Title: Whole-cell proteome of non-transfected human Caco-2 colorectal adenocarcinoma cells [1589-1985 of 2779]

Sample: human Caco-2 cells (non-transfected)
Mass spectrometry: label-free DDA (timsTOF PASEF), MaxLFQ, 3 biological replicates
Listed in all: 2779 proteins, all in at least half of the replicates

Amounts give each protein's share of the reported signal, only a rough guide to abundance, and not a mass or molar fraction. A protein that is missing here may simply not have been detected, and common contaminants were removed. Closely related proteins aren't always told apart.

PHD finger-like domain-containing protein 5A (PHF5A); 110 ppm
General transcription factor 3C polypeptide 1 (GTF3C1); 110 ppm
Large ribosomal subunit protein mL55 (MRPL55); 110 ppm
Heat shock 70 kDa protein 14 (HSPA14); 110 ppm
Ribose-phosphate pyrophosphokinase 1 (PRPS1); 110 ppm
Serine protease 23 (PRSS23); 110 ppm
Ubiquitin-like domain-containing CTD phosphatase 1 (UBLCP1); 110 ppm
Aromatic-L-amino-acid decarboxylase (DDC); 110 ppm
Small ribosomal subunit protein mS23 (MRPS23); 110 ppm
ATP-dependent RNA helicase DDX54 (DDX54); 110 ppm
NADH dehydrogenase [ubiquinone] 1 alpha subcomplex subunit 10, mitochondrial (NDUFA10); 110 ppm
CCR4-NOT transcription complex subunit 9 (CNOT9); 110 ppm
Small ribosomal subunit protein uS5m (MRPS5); 110 ppm
Mitogen-activated protein kinase 13 (MAPK13); 110 ppm
ER membrane protein complex subunit 2 (EMC2); 110 ppm
DNA repair protein XRCC1 (XRCC1); 110 ppm
COP9 signalosome complex subunit 3 (COPS3); 110 ppm
Cytochrome b-c1 complex subunit Rieske, mitochondrial (UQCRFS1/UQCRFS1P1); 110 ppm
Large ribosomal subunit protein mL37 (MRPL37); 110 ppm
Metastasis-associated protein MTA2 (MTA2); 110 ppm
Mitochondrial carrier homolog 1 (MTCH1); 110 ppm
U5 small nuclear ribonucleoprotein 40 kDa protein (SNRNP40); 110 ppm
Heme oxygenase 1 (HMOX1); 110 ppm
Cullin-2 (CUL2); 110 ppm
Electrogenic aspartate/glutamate antiporter SLC25A13, mitochondrial (SLC25A13); 110 ppm
Serine/arginine-rich splicing factor 6 (SRSF6); 110 ppm
Leucine-rich repeat and WD repeat-containing protein 1 (LRWD1); 110 ppm
Mitochondrial disaggregase (CLPB); 110 ppm
Splicing factor 3A subunit 3 (SF3A3); 110 ppm
TATA-binding protein-associated factor 172 (BTAF1); 110 ppm
Cytokine receptor-like factor 3 (CRLF3); 110 ppm
Secernin-1 (SCRN1); 110 ppm
Dolichyl-diphosphooligosaccharide--protein glycosyltransferase subunit STT3A (STT3A); 110 ppm
Mitofusin-1 (MFN1); 110 ppm
Dynactin subunit 1 (DCTN1); 110 ppm
E3 ubiquitin-protein ligase UBR4 (UBR4); 110 ppm
Golgin subfamily A member 3 (GOLGA3); 110 ppm
Ubiquitin-protein ligase E3A (UBE3A); 110 ppm
Hepatoma-derived growth factor-related protein 2 (HDGFL2); 110 ppm
N-alpha-acetyltransferase 25, NatB auxiliary subunit (NAA25); 110 ppm
Integrin beta-1 (ITGB1); 110 ppm
Keratin, type I cytoskeletal 20 (KRT20); 110 ppm
Ribosomal L1 domain-containing protein 1 (RSL1D1); 110 ppm
Peroxiredoxin-4 (PRDX4); 110 ppm
Ubiquitin-conjugating enzyme E2 variant 1 (UBE2V1); 110 ppm
Pre-mRNA cleavage complex 2 protein Pcf11 (PCF11); 110 ppm
ATPase GET3 (GET3); 110 ppm
Hydroxyacyl-coenzyme A dehydrogenase, mitochondrial (HADH); 110 ppm
Nardilysin (NRDC); 110 ppm
Vacuolar protein sorting-associated protein 33A (VPS33A); 110 ppm
DnaJ homolog subfamily A member 2 (DNAJA2); 110 ppm
Gem-associated protein 5 (GEMIN5); 110 ppm
DIS3-like exonuclease 2 (DIS3L2); 110 ppm
Prolyl 4-hydroxylase subunit alpha-2 (P4HA2); 110 ppm
UDP-glucose 4-epimerase (GALE); 110 ppm
Nuclear protein localization protein 4 homolog (NPLOC4); 110 ppm
Serine palmitoyltransferase 1 (SPTLC1); 110 ppm
Ribonuclease inhibitor (RNH1); 110 ppm
Ras-related protein Rab-9A (RAB9A); 110 ppm
Phosphoenolpyruvate carboxykinase [GTP], mitochondrial (PCK2); 110 ppm
E3 ubiquitin-protein ligase CBL (CBL); 110 ppm
Nuclear factor NF-kappa-B p105 subunit (NFKB1); 110 ppm
E3 ubiquitin-protein ligase RNF114 (RNF114); 110 ppm
Aspartyl/asparaginyl beta-hydroxylase (ASPH); 110 ppm
Serine/threonine-protein phosphatase 2A 55 kDa regulatory subunit B alpha isoform (PPP2R2A); 110 ppm
Putative hydrolase DDAH2 (DDAH2); 110 ppm
Lethal(2) giant larvae protein homolog 1 (LLGL1); 110 ppm
Acidic leucine-rich nuclear phosphoprotein 32 family member E (ANP32E); 110 ppm
Serine/threonine-protein phosphatase 6 catalytic subunit (PPP6C); 110 ppm
Calcium-regulated heat-stable protein 1 (CARHSP1); 110 ppm
Receptor expression-enhancing protein 6 (REEP6); 110 ppm
Transmembrane 9 superfamily member 3 (TM9SF3); 110 ppm
Cell cycle and apoptosis regulator protein 2 (CCAR2); 110 ppm
SLC35A4 upstream open reading frame protein (SLC35A4); 110 ppm
FAST kinase domain-containing protein 4 (TBRG4); 110 ppm
2,4-dienoyl-CoA reductase [(3E)-enoyl-CoA-producing], mitochondrial (DECR1); 110 ppm
Heterogeneous nuclear ribonucleoproteins C1/C2 (HNRNPC); 110 ppm
Syntaxin-5 (STX5); 110 ppm
Small ribosomal subunit protein bS21m (MRPS21); 110 ppm
28S rRNA (cytosine(4447)-C(5))-methyltransferase (NOP2); 110 ppm
Activity-dependent neuroprotector homeobox protein (ADNP); 110 ppm
Prolow-density lipoprotein receptor-related protein 1 (LRP1); 110 ppm
Neuroguidin (NGDN); 110 ppm
Replication factor C subunit 5 (RFC5); 110 ppm
Inosine-5'-monophosphate dehydrogenase 1 (IMPDH1); 110 ppm
Thymidylate kinase (DTYMK); 110 ppm
Methylosome subunit pICln (CLNS1A); 110 ppm
Plastin-1 (PLS1); 110 ppm
Calponin-3 (CNN3); 110 ppm
Switch-associated protein 70 (SWAP70); 100 ppm
Epiplakin (EPPK1); 100 ppm
Serine/threonine-protein kinase PLK1 (PLK1); 100 ppm
Pescadillo homolog (PES1); 100 ppm
Cytosolic non-specific dipeptidase (CNDP2); 100 ppm
Phosphoserine phosphatase (PSPH); 100 ppm
Coiled-coil domain-containing protein 6 (CCDC6); 100 ppm
RNA demethylase ALKBH5 (ALKBH5); 100 ppm
mRNA cap guanine-N(7) methyltransferase (RNMT); 100 ppm
E3 ubiquitin-protein ligase TRIM33 (TRIM33); 100 ppm
Crooked neck-like protein 1 (CRNKL1); 100 ppm
Protein archease (ZBTB8OS); 100 ppm
Dihydrolipoyllysine-residue succinyltransferase component of 2-oxoglutarate dehydrogenase complex, mitochondrial (DLST); 100 ppm
Glutaryl-CoA dehydrogenase, mitochondrial (GCDH); 100 ppm
Peptidyl-prolyl cis-trans isomerase FKBP5 (FKBP5); 100 ppm
Origin recognition complex subunit 3 (ORC3); 100 ppm
Growth hormone-inducible transmembrane protein (GHITM); 100 ppm
AP-1 complex subunit sigma-3 (AP1S3); 100 ppm
Fumarate hydratase, mitochondrial (FH); 100 ppm
Superkiller complex protein 8 (SKIC8); 100 ppm
Alpha-centractin (ACTR1A); 100 ppm
Peptidyl-prolyl cis-trans isomerase NIMA-interacting 1 (PIN1); 100 ppm
Anoctamin-6 (ANO6); 100 ppm
E3 ubiquitin-protein ligase BRE1B (RNF40); 100 ppm
Oxaloacetate tautomerase FAHD2A, mitochondrial (FAHD2A/FAHD2B); 100 ppm
HEAT repeat-containing protein 5A (HEATR5A); 100 ppm
Mitochondrial fission factor (MFF); 100 ppm
Ribosomal RNA processing protein 1 homolog B (RRP1B); 100 ppm
Branched-chain-amino-acid aminotransferase, mitochondrial (BCAT2); 100 ppm
Cytoplasmic 60S subunit biogenesis factor ZNF622 (ZNF622); 100 ppm
Very-long-chain (3R)-3-hydroxyacyl-CoA dehydratase 2 (HACD2); 100 ppm
Delta-aminolevulinic acid dehydratase (ALAD); 100 ppm
Integrin-linked kinase-associated serine/threonine phosphatase 2C (ILKAP); 100 ppm
Protein ECT2 (ECT2); 100 ppm
Probable ATP-dependent RNA helicase DDX27 (DDX27); 100 ppm
Tubulin beta-2A chain (TUBB2A); 100 ppm
Translation machinery-associated protein 7 (TMA7); 100 ppm
Putative ATP-dependent RNA helicase DHX57 (DHX57); 100 ppm
Deoxyribose-phosphate aldolase (DERA); 100 ppm
Exosome complex component 10 (EXOSC10); 100 ppm
Low molecular weight phosphotyrosine protein phosphatase (ACP1); 100 ppm
Tetratricopeptide repeat protein 9C (TTC9C); 100 ppm
Succinate-semialdehyde dehydrogenase, mitochondrial (ALDH5A1); 100 ppm
Prostaglandin reductase 1 (PTGR1); 100 ppm
Leucine-rich repeat flightless-interacting protein 2 (LRRFIP2); 100 ppm
Ragulator complex protein LAMTOR1 (LAMTOR1); 100 ppm
Ubiquitin-conjugating enzyme E2 N (UBE2N/UBE2NL); 100 ppm
2',3'-cyclic-nucleotide 3'-phosphodiesterase (CNP); 100 ppm
Endoplasmic reticulum transmembrane helix translocase (ATP13A1); 100 ppm
Rho guanine nucleotide exchange factor 7 (ARHGEF7); 100 ppm
Transmembrane emp24 domain-containing protein 7 (TMED7/TICAM2); 100 ppm
Protein enabled homolog (ENAH); 100 ppm
Sister chromatid cohesion protein PDS5 homolog A (PDS5A); 100 ppm
E3 ubiquitin-protein ligase HUWE1 (HUWE1); 100 ppm
Golgi to ER traffic protein 4 homolog (GET4); 100 ppm
Multifunctional methyltransferase subunit TRM112-like protein (TRMT112); 100 ppm
Importin subunit alpha-5 (KPNA1); 100 ppm
Transmembrane 9 superfamily member 2 (TM9SF2); 100 ppm
Caspase-6 (CASP6); 100 ppm
E3 ubiquitin-protein ligase listerin (LTN1); 100 ppm
THUMP domain-containing protein 1 (THUMPD1); 100 ppm
Ras suppressor protein 1 (RSU1); 100 ppm
Queuine tRNA-ribosyltransferase accessory subunit 2 (QTRT2); 100 ppm
ATP-dependent RNA helicase DDX39A (DDX39A); 100 ppm
Ubiquitin-conjugating enzyme E2 Z (UBE2Z); 100 ppm
Nucleolysin TIAR (TIAL1); 99 ppm
Cyclin-dependent kinase 4 (CDK4); 99 ppm
RNA helicase aquarius (AQR); 99 ppm
Serine/threonine-protein kinase Chk1 (CHEK1); 99 ppm
Dual specificity protein phosphatase 3 (DUSP3); 99 ppm
Serine/threonine-protein kinase PAK 2 (PAK2); 99 ppm
Ran-binding protein 3 (RANBP3); 99 ppm
Alpha-globin transcription factor CP2 (TFCP2); 99 ppm
45 kDa calcium-binding protein (SDF4); 99 ppm
Armadillo repeat-containing protein 1 (ARMC1); 99 ppm
Complement component 1 Q subcomponent-binding protein, mitochondrial (C1QBP); 99 ppm
Acyl-coenzyme A thioesterase 2, mitochondrial (ACOT2/ACOT1); 99 ppm
Tyrosine-protein phosphatase non-receptor type 11 (PTPN11); 99 ppm
SWI/SNF-related matrix-associated actin-dependent regulator of chromatin subfamily A containing DEAD/H box 1 (SMARCAD1); 98 ppm
ATP-dependent DNA/RNA helicase DHX36 (DHX36); 98 ppm
GTP-binding protein Rheb (RHEB); 98 ppm
WASH complex subunit 2C (WASHC2C/WASHC2A); 98 ppm
DNA-directed RNA polymerase I subunit RPA1 (POLR1A); 98 ppm
U3 small nucleolar RNA-associated protein 14 homolog C (UTP14C/UTP14A); 98 ppm
Cytoplasmic FMR1-interacting protein 1 (CYFIP1); 98 ppm
GrpE protein homolog 1, mitochondrial (GRPEL1); 98 ppm
Peroxiredoxin-like 2A (PRXL2A); 98 ppm
Protein numb homolog (NUMB); 98 ppm
Reticulophagy regulator 3 (RETREG3); 98 ppm
Transforming growth factor-beta-induced protein ig-h3 (TGFBI); 98 ppm
Vacuolar-sorting protein SNF8 (SNF8); 97 ppm
Transcriptional enhancer factor TEF-1 (TEAD1); 97 ppm
Splicing factor, suppressor of white-apricot homolog (SFSWAP); 97 ppm
Large ribosomal subunit protein mL43 (MRPL43); 97 ppm
CCHC-type zinc finger nucleic acid binding protein (CNBP); 97 ppm
Serine/arginine repetitive matrix protein 2 (SRRM2); 97 ppm
Sorting and assembly machinery component 50 homolog (SAMM50); 97 ppm
Cation-independent mannose-6-phosphate receptor (IGF2R); 97 ppm
Testis-expressed protein 10 (TEX10); 96 ppm
Epsin-1 (EPN1); 96 ppm
Choline-phosphate cytidylyltransferase A (PCYT1A/PCYT1B); 96 ppm
Protein DEK (DEK); 96 ppm
DnaJ homolog subfamily C member 3 (DNAJC3); 96 ppm
Acireductone dioxygenase (ADI1); 96 ppm
Protein S100-A16 (S100A16); 96 ppm
FERM, ARHGEF and pleckstrin domain-containing protein 1 (FARP1); 96 ppm
Inositol monophosphatase 1 (IMPA1); 96 ppm
Growth factor receptor-bound protein 7 (GRB7); 96 ppm
Histone H2A.V (H2AZ2/H2AZ1); 96 ppm
Mitochondrial ornithine transporter 1 (SLC25A15); 96 ppm
Dynein axonemal assembly factor 5 (DNAAF5); 95 ppm
Stearoyl-CoA desaturase (SCD); 95 ppm
Protein LLP homolog (LLPH); 95 ppm
E3 ubiquitin-protein ligase Itchy homolog (ITCH); 95 ppm
Large ribosomal subunit protein mL50 (MRPL50); 95 ppm
Nucleolar protein 9 (NOP9); 95 ppm
GPI-anchor transamidase component PIGT (PIGT); 95 ppm
Exocyst complex component 1 (EXOC1); 95 ppm
Cyclin-dependent kinases regulatory subunit 1 (CKS1B); 95 ppm
Pre-mRNA-splicing factor SYF1 (XAB2); 95 ppm
Prosaposin (PSAP); 95 ppm
Actin-histidine N-methyltransferase (SETD3); 95 ppm
Calcium uniporter protein, mitochondrial (MCU); 95 ppm
Ubiquitin carboxyl-terminal hydrolase 11 (USP11); 94 ppm
Tyrosine-protein phosphatase non-receptor type 2 (PTPN2); 94 ppm
Autophagy protein 5 (ATG5); 94 ppm
GDP-mannose 4,6 dehydratase (GMDS); 94 ppm
Adenylate kinase isoenzyme 6 (AK6); 94 ppm
COP9 signalosome complex subunit 4 (COPS4); 94 ppm
Alanyl-tRNA editing protein Aarsd1 (AARSD1); 94 ppm
Ribose-5-phosphate isomerase (RPIA); 94 ppm
tRNA (adenine(58)-N(1))-methyltransferase non-catalytic subunit TRM6 (TRMT6); 94 ppm
Ras-related protein Rab-22A (RAB22A); 94 ppm
Choline kinase alpha (CHKA); 94 ppm
Methyl-CpG-binding domain protein 3 (MBD3); 94 ppm
Large ribosomal subunit protein eL24 (RPL24); 93 ppm
Protein RER1 (RER1); 93 ppm
Uracil-DNA glycosylase (UNG); 93 ppm
F-box-like/WD repeat-containing protein TBL1XR1 (TBL1XR1); 93 ppm
Heterogeneous nuclear ribonucleoprotein H3 (HNRNPH3); 93 ppm
Phosphatidylethanolamine-binding protein 1 (PEBP1); 93 ppm
Serine/threonine-protein phosphatase 2A 56 kDa regulatory subunit delta isoform (PPP2R5D); 93 ppm
RING finger protein 214 (RNF214); 93 ppm
Exosome complex component RRP45 (EXOSC9); 93 ppm
UV excision repair protein RAD23 homolog B (RAD23B); 93 ppm
Phosphopentomutase (PGM2); 93 ppm
Translin-associated protein X (TSNAX); 93 ppm
Large ribosomal subunit protein uL13m (MRPL13); 93 ppm
DNA mismatch repair protein Msh6 (MSH6); 92 ppm
Acetyl-coenzyme A synthetase 2-like, mitochondrial (ACSS1); 92 ppm
ADP/ATP translocase 2 (SLC25A5); 92 ppm
U4/U6 small nuclear ribonucleoprotein Prp4 (PRPF4); 92 ppm
Charged multivesicular body protein 4b (CHMP4B); 92 ppm
Zinc finger protein 281 (ZNF281); 92 ppm
Cytochrome c oxidase assembly factor 3 homolog, mitochondrial (COA3); 92 ppm
Shootin-1 (SHTN1); 92 ppm
Disks large homolog 3 (DLG3); 92 ppm
NADPH:adrenodoxin oxidoreductase, mitochondrial (FDXR); 92 ppm
Protein DDI1 homolog 2 (DDI2); 92 ppm
Glycylpeptide N-tetradecanoyltransferase 1 (NMT1); 92 ppm
Replication termination factor 2 (RTF2); 91 ppm
Oligoribonuclease, mitochondrial (REXO2); 91 ppm
Deubiquitinating protein VCPIP1 (VCPIP1); 91 ppm
Large ribosomal subunit protein uL22m (MRPL22); 91 ppm
Calcium-binding protein 39 (CAB39); 91 ppm
Guanine nucleotide-exchange factor SEC12 (PREB); 91 ppm
Partitioning defective 3 homolog (PARD3); 91 ppm
MOB kinase activator 1A (MOB1A/MOB1B); 91 ppm
Protein PRRC1 (PRRC1); 91 ppm
Metal cation symporter ZIP14 (SLC39A14); 91 ppm
Cell division cycle protein 23 homolog (CDC23); 90 ppm
Inactive tyrosine-protein kinase 7 (PTK7); 90 ppm
Sterol carrier protein 2 (SCP2); 90 ppm
Flotillin-2 (FLOT2); 90 ppm
Protein arginine methyltransferase NDUFAF7, mitochondrial (NDUFAF7); 90 ppm
Sulfotransferase 2A1 (SULT2A1); 90 ppm
Zinc finger CCCH-type antiviral protein 1-like (ZC3HAV1L); 90 ppm
Ubiquitin-like FUBI-ribosomal protein eS30 fusion protein (FAU); 90 ppm
Brefeldin A-inhibited guanine nucleotide-exchange protein 2 (ARFGEF2); 90 ppm
Membrane-bound acylglycerophosphatidylinositol O-acyltransferase MBOAT7 (MBOAT7); 90 ppm
Tyrosine-protein kinase CSK (CSK); 89 ppm
Cysteine--tRNA ligase, cytoplasmic (CARS1); 89 ppm
Tropomodulin-3 (TMOD3); 89 ppm
Ribonucleases P/MRP protein subunit POP1 (POP1); 89 ppm
Caspase-3 (CASP3); 89 ppm
EF-hand domain-containing protein D2 (EFHD2); 89 ppm
Glutathione synthetase (GSS); 89 ppm
Pyridoxal phosphate homeostasis protein (PLPBP); 88 ppm
Ubiquitin-ribosomal protein eL40 fusion protein (UBA52); 88 ppm
Rho GTPase-activating protein 18 (ARHGAP18); 88 ppm
Thioredoxin-like protein 1 (TXNL1); 88 ppm
Tropomyosin alpha-1 chain (TPM1); 88 ppm
Sorting nexin-9 (SNX9); 88 ppm
V-type proton ATPase 16 kDa proteolipid subunit c (ATP6V0C); 87 ppm
Methylmalonyl-CoA mutase, mitochondrial (MMUT); 87 ppm
Nucleoporin p54 (NUP54); 87 ppm
Exocyst complex component 8 (EXOC8); 87 ppm
2-hydroxyacyl-CoA lyase 2 (ILVBL); 87 ppm
Pleckstrin homology domain-containing family A member 5 (PLEKHA5); 87 ppm
AP-2 complex subunit sigma (AP2S1); 87 ppm
Exosome complex component RRP43 (EXOSC8); 87 ppm
Large ribosomal subunit protein uL24m (MRPL24); 87 ppm
CCAAT/enhancer-binding protein zeta (CEBPZ); 87 ppm
Scaffold protein ILK (ILK); 86 ppm
Small nuclear ribonucleoprotein Sm D2 (SNRPD2); 86 ppm
WD repeat-containing protein 55 (WDR55); 86 ppm
Cullin-3 (CUL3); 86 ppm
CDP-diacylglycerol--inositol 3-phosphatidyltransferase (CDIPT); 86 ppm
Malectin (MLEC); 86 ppm
Dystroglycan 1 (DAG1); 86 ppm
FAST kinase domain-containing protein 5, mitochondrial (FASTKD5); 86 ppm
Zinc finger CCCH domain-containing protein 18 (ZC3H18); 86 ppm
Alanine aminotransferase 2 (GPT2); 86 ppm
Protein S100-A6 (S100A6); 86 ppm
Ras GTPase-activating protein 1 (RASA1); 85 ppm
Cytospin-A (SPECC1L); 85 ppm
U6 snRNA-associated Sm-like protein LSm2 (LSM2); 85 ppm
Lysine-specific demethylase 3B (KDM3B); 85 ppm
Protein BUD31 homolog (BUD31); 85 ppm
NADH dehydrogenase [ubiquinone] 1 alpha subcomplex assembly factor 4 (NDUFAF4); 85 ppm
Cystatin-B (CSTB); 85 ppm
Cathepsin Z (CTSZ); 85 ppm
Partner of Y14 and mago (PYM1); 85 ppm
Interferon regulatory factor 2-binding protein 2 (IRF2BP2); 84 ppm
Sigma non-opioid intracellular receptor 1 (SIGMAR1); 84 ppm
Adenylate kinase 4, mitochondrial (AK4); 84 ppm
mRNA (2'-O-methyladenosine-N(6)-)-methyltransferase (PCIF1); 84 ppm
Pericentrin (PCNT); 84 ppm
Coronin-7 (CORO7/PAM16); 84 ppm
Transformer-2 protein homolog alpha (TRA2A); 84 ppm
Cleavage stimulation factor subunit 3 (CSTF3); 84 ppm
NADH dehydrogenase [ubiquinone] iron-sulfur protein 7, mitochondrial (NDUFS7); 84 ppm
Nuclear pore complex protein Nup107 (NUP107); 84 ppm
Replication factor C subunit 3 (RFC3); 83 ppm
Purine nucleoside phosphorylase (PNP); 83 ppm
Kinetochore protein NDC80 homolog (NDC80); 83 ppm
Far upstream element-binding protein 1 (FUBP1); 83 ppm
Golgin subfamily A member 4 (GOLGA4); 83 ppm
Transcriptional regulator protein Pur-beta (PURB); 83 ppm
tRNA (guanine-N(7)-)-methyltransferase (METTL1); 83 ppm
Mediator of RNA polymerase II transcription subunit 15 (MED15); 83 ppm
Small ribosomal subunit protein mS22 (MRPS22); 83 ppm
Excitatory amino acid transporter 1 (SLC1A3); 82 ppm
Insulin-like growth factor 2 mRNA-binding protein 3 (IGF2BP3); 82 ppm
Transformation/transcription domain-associated protein (TRRAP); 82 ppm
Bifunctional polynucleotide phosphatase/kinase (PNKP); 82 ppm
Heterogeneous nuclear ribonucleoprotein H2 (HNRNPH2); 82 ppm
Sideroflexin-1 (SFXN1); 81 ppm
General transcription factor 3C polypeptide 5 (GTF3C5); 81 ppm
26S proteasome non-ATPase regulatory subunit 8 (PSMD8); 81 ppm
Ubiquitin-associated protein 2-like (UBAP2L); 81 ppm
La-related protein 4B (LARP4B); 81 ppm
Telomere length regulation protein TEL2 homolog (TELO2); 81 ppm
Xaa-Pro aminopeptidase 1 (XPNPEP1); 81 ppm
Nuclear pore complex protein Nup133 (NUP133); 81 ppm
Patatin-like phospholipase domain-containing protein 6 (PNPLA6); 80 ppm
SR-related and CTD-associated factor 4 (SCAF4); 80 ppm
Jupiter microtubule associated homolog 2 (JPT2); 80 ppm
Phospholipid-transporting ATPase IH (ATP11A); 80 ppm
FYVE, RhoGEF and PH domain-containing protein 4 (FGD4); 80 ppm
Histone deacetylase complex subunit SAP130 (SAP130); 80 ppm
Malonyl-CoA decarboxylase, mitochondrial (MLYCD); 79 ppm
N-acetyl-D-glucosamine kinase (NAGK); 79 ppm
Multifunctional procollagen lysine hydroxylase and glycosyltransferase LH3 (PLOD3); 79 ppm
Transmembrane protein 214 (TMEM214); 79 ppm
N(G),N(G)-dimethylarginine dimethylaminohydrolase 1 (DDAH1); 79 ppm
N-acetylneuraminate-9-phosphate synthase (NANS); 79 ppm
Poly(A) polymerase alpha (PAPOLA/PAPOLB); 79 ppm
Epithelial splicing regulatory protein 2 (ESRP2); 79 ppm
Cell growth-regulating nucleolar protein (LYAR); 79 ppm
TIP41-like protein (TIPRL); 79 ppm
SAP30-binding protein (SAP30BP); 78 ppm
Nucleoporin SEH1 (SEH1L); 78 ppm
Serine/threonine-protein kinase PAK 1 (PAK1); 78 ppm
Cyclin-dependent kinase 7 (CDK7); 78 ppm
Nucleolar MIF4G domain-containing protein 1 (NOM1); 78 ppm
Glycogen [starch] synthase, muscle (GYS1); 78 ppm
HEAT repeat-containing protein 5B (HEATR5B); 78 ppm
cAMP-dependent protein kinase type I-beta regulatory subunit (PRKAR1B); 78 ppm
D-aminoacyl-tRNA deacylase 1 (DTD1); 78 ppm
MICOS complex subunit MIC25 (CHCHD6); 78 ppm
Thioredoxin domain-containing protein 9 (TXNDC9); 78 ppm
Cysteine and glycine-rich protein 2 (CSRP2); 78 ppm
Peptidyl-prolyl cis-trans isomerase D (PPID); 78 ppm
Ubiquitin-conjugating enzyme E2 D3 (UBE2D3/UBE2D2/UBE2D4/…); 78 ppm
RNA-binding protein 47 (RBM47); 78 ppm
Eukaryotic translation initiation factor 3 subunit K (EIF3K); 77 ppm
Probable ATP-dependent RNA helicase DDX20 (DDX20); 77 ppm
Neutral amino acid transporter B(0) (SLC1A5); 77 ppm
Protein SON (SON); 77 ppm
tRNA pseudouridine synthase Pus10 (PUS10); 77 ppm
Dedicator of cytokinesis protein 10 (DOCK10); 77 ppm
[Pyruvate dehydrogenase [acetyl-transferring]]-phosphatase 1, mitochondrial (PDP1); 77 ppm
MAP7 domain-containing protein 2 (MAP7D2); 77 ppm
RNA polymerase II-associated protein 1 (RPAP1); 77 ppm
Exosome complex component RRP42 (EXOSC7); 77 ppm
Golgi SNAP receptor complex member 2 (GOSR2); 77 ppm
Dihydroxyacetone phosphate acyltransferase (GNPAT); 77 ppm
Alpha-ketoglutarate dehydrogenase component 4 (KGD4); 77 ppm
Transmembrane protein 33 (TMEM33); 76 ppm
Mortality factor 4-like protein 2 (MORF4L2); 76 ppm
Protein Hook homolog 1 (HOOK1); 76 ppm
tRNA (guanine(6)-N(2))-methyltransferase THUMP3 (THUMPD3); 76 ppm
Protein NipSnap homolog 1 (NIPSNAP1); 76 ppm
4-aminobutyrate aminotransferase, mitochondrial (ABAT); 76 ppm
Gigaxonin (GAN); 76 ppm
DCN1-like protein 5 (DCUN1D5); 76 ppm
Splicing regulatory glutamine/lysine-rich protein 1 (SREK1); 76 ppm